Plasmodium falciparum PF3D7_0510000 (Uncharacterized protein) [Q8I404]

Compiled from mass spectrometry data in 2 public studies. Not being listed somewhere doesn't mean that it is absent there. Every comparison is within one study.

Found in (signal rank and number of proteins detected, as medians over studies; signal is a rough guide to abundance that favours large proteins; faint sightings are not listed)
* stage V gametocytes; rank 910 of 2300 (1 study)
* cultured cells; rank 2200 of 4200 (1 study)

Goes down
* GID2 knockout vs wild type [Plasmodium falciparum parasites in cultured human red blood cells, whole cell lysate]: 4.2-fold (n=5)
* DPL deletion vs wild type, day 6 [Plasmodium falciparum IGP2 gametocytes in cultured human red blood cells]: 3.4-fold (n=4)
* DPL deletion vs wild type, day 9 [Plasmodium falciparum IGP2 gametocytes in cultured human red blood cells]: 6.5-fold (n=4)
* DPL deletion vs wild type, day 12 [Plasmodium falciparum IGP2 gametocytes in cultured human red blood cells]: 8.4-fold (n=4)